Staphylococcus aureus pnp (Polyribonucleotide nucleotidyltransferase)

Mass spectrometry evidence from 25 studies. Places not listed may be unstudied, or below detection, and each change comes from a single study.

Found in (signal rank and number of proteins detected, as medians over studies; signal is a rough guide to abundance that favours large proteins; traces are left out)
- cultured cells	no. 140 of 1300 (22 studies, middle half 93 to 170)

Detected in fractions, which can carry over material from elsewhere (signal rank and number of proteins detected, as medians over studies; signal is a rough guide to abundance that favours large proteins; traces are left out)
- cultured cells, insoluble fraction	no. 29 of 600 (1 study)
- cultured cells, cytoplasm	no. 100 of 730 (1 study)
- cultured cells, cell surface	no. 160 of 660 (2 studies, 140 to 190)
- cultured cells, culture medium	no. 230 of 1000 (2 studies, 140 to 320)

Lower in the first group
- 16 h vs 3 h of growth, in secreted proteins from Staphylococcus aureus USA300 LAC cultures grown in TSB: 3.4-fold (n=4)

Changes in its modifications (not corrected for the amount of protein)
- T675 phosphorylation (Q2FZ20): stp deletion vs wild type, both at pH 5.5, in Staphylococcus aureus NCTC 8325 cells: 140-fold higher (n=4)